== GLG1 Glycogenin-1 in Saccharomyces cerevisiae ==

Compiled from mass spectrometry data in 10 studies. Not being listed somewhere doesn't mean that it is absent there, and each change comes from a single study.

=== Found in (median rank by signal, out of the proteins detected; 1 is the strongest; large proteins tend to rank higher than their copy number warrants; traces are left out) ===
- colonies: #1200 of 2500 (1 study)
- meiotic cells: #1400 of 2600 (1 study)

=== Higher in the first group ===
- 42 °C for 30 min vs 25 °C [soluble fraction of Saccharomyces cerevisiae cultures]: 2.6x (n=6)
- 42 °C for 30 min then recovery at 25 °C vs 25 °C [soluble fraction of Saccharomyces cerevisiae cultures]: 2.9x (n=3)
- 2 h glycerol at 37°C vs glucose, wild type [Saccharomyces cerevisiae BY4741 cells]: 2.9x (n=4)

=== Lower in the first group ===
- psr1 psr2 double deletion vs wild type [Saccharomyces cerevisiae P1 strain colonies grown 4 days on GMA medium]: 1.6x (n=3)
- ups1Δ vs wild type [Saccharomyces cerevisiae cells grown in synthetic complete glucose medium]: 3.2x (n=4)
- Zeocin vs untreated, in arp8 deletion cells [whole-cell extract of alpha-factor G1-arrested Saccharomyces cerevisiae cells]: 1.3x (n=3)
- PMR1 deletion vs wild type [Saccharomyces cerevisiae cells grown on synthetic minimal glucose medium for 24 h]: 1.4x (n=3)
- atg13 deletion vs wild type, both under nitrogen starvation [Saccharomyces cerevisiae W303-derived yeast cells]: 1.8x (n=3)
- atg13 pho81 double deletion vs wild type, both under nitrogen starvation [Saccharomyces cerevisiae W303-derived yeast cells]: 1.6x (n=3)

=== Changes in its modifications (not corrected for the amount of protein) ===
- S477 phosphorylation (P36143): 8 days of starvation vs exponential growth, both untreated [Saccharomyces cerevisiae cells grown in SD medium]: quantified only in day 8 untreated (n=3)
- S481 phosphorylation (P36143): 8 days of starvation vs exponential growth, both untreated [Saccharomyces cerevisiae cells grown in SD medium]: quantified only in day 8 untreated (n=3)
- S481 phosphorylation (P36143): starvation vs exponential growth [Saccharomyces cerevisiae BY4741 cells]: 5.1x higher (n=2)